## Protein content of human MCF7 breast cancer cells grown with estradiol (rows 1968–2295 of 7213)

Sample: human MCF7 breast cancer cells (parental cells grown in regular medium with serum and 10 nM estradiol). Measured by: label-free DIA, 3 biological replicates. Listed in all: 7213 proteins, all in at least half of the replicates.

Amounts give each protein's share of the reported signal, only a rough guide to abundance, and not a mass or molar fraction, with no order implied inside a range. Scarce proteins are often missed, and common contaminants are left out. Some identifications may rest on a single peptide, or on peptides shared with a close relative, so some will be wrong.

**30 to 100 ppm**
AAAS; AASDHPPT; ABCF3; ABHD10; ABHD14B; ACAA1; ACOT13; ACOX1; ADNP; AGL; AKAP1; AP3M1; APIP; APOO; ARHGEF1; ARL6IP1; ASF1B; ASPSCR1; ATL2; ATP6V0A1; ATP6V0C; ATP6V1C1.
ATP6V1E1; BCAT2; BMS1; BOP1; BPNT1; CAMK2B; CARHSP1; CBX1; CC2D1A; CCNK; CDC42EP4; CDK2; CDK5; CEPT1; CHCHD1; CHD8; CHMP2A; CHTOP; CIAPIN1; CLIC4; CLTB; CMC1.
CMSS1; CNPY3; COA7; COIL; COLGALT1; COPS5; CORO7-PAM16; COX19; COX5B; CPSF2; CREG1; CSTF2; CTBP2; CTNND1; CUL3; CWC15; CYP51A1; CYRIB; DCPS; DHX30; DICER1; DNAJC13.
DNAJC17; DNAJC2; DPP9; DPYSL2; DYNLL2; ECI2; EDC3; EFHD2; EIF2B2; EIF2D; EMC6; EMC8; ENO3; EPHX1; ESRP1; EXOSC6; EXOSC9; FAF1; FAM162A; FAM50A; FAM98A; FKBP2.
FKBP5; FLAD1; FOXK1; FRG1; GADD45GIP1; GATAD2B; GIGYF2; GIPC1; GMPR2; GNB4; GNG5; GNL1; GNL2; GPAA1; GPHN; GRK2; GRK6; GYS1; H3-7; HDHD2; HECW2; HELLS.
HIBCH; HLA-C; HMCES; HSDL1; IFITM3; INTS11; IRGQ; ITPA; ITPR3; JMJD6; KATNB1; KCTD3; KGD4; KRR1; L2HGDH; LIG3; LIN7C; LMAN2L; LSG1; LSM14A; LSR; MAGOH.
MBD3; MCMBP; ME2; MEMO1; MLPH; MOB4; MRE11; MRPL13; MRPL18; MRPL3; MRPL44; MRPL49; MRPL52; MRPL54; MRPL55; MRPS18B; MRPS21; MRPS25; MRPS26; MT-ATP6; MT-ATP8; MTA1.
NACC1; NARS2; NCAPD2; NCAPG; NCAPH; NCKAP1; NCLN; NCSTN; NDRG3; NDUFA5; NDUFB6; NDUFS4; NELFA; NELFE; NHLRC2; NHP2; NISCH; NME3; NOA1; NOL10; NOL6; NOP16.
NOP53; NPC2; NPEPL1; NRBP1; NTPCR; NUDT1; NUFIP2; NUP107; NUP160; NUP37; NUP54; NUP85; NUP88; NUP98; OSBP; OXSR1; PAFAH1B1; PBK; PBXIP1; PCBD1; PDE12; PDIA5.
PGM3; PITPNA; PKM; PLBD2; POLE3; POLR1E; POLR2A; POLR2B; POLR2H; POP7; PPFIA3; PPIE; PPIG; PPM1A; PPM1B; PPP4R2; PRAF2; PRKAR1B; PRKAR2A; PRMT3; PROSER2; PRPF38B.
PRRC2A; PSPH; PTPRF; PUF60; PUS7; PWP1; RAB22A; RAB5A; RAB6D; RAD50; RAP1GDS1; RAP2B; RBM10; RDH11; RECQL; RFC4; RHEB; RHOD; RIF1; RMC1; RMDN3; ROCK2.
RPF2; RPIA; RTF1; RWDD4; SAAL1; SAMHD1; SCAF4; SCAMP4; SCARB2; SCRIB; SEC23A; SEH1L; SELENOI; SEMA4C; SETD3; SHROOM3; SLC25A13; SLC27A4; SLC44A2; SLC4A1AP; SMAD2; SNAPIN.
SNRNP27; SNX4; SNX6; SOD1; SPAG9; SPOUT1; SPTBN2; SPTLC2; SRA1; SSH3; STAMBP; STK24; STK25; STK26; STRBP; STX16; STXBP2; SUPT4H1; SYNJ2BP-COX16; TAF9; TBCC; TBCE.
TECR; TIMM23/TIMM23B; TLE3; TLN2; TMA16; TMPRSS9; TMX2; TNPO2; TOMM6; TPBG; TPD52; TPP2; TPX2; TRAPPC2L; TSPAN13; TTC4; TWF2; TXNDC9; UBA5; UBE2E1; UBE2Q1; UBE4A.
UCK2; UFL1; UQCC2; UROD; USP15; USP9X; UTP14A; UTP25; VKORC1L1; VPS26A; VPS45; VRK1; WBP2; WDR4; XPO7; ZBTB7A; ZC3H14; ZFR; ZNF638; ZW10.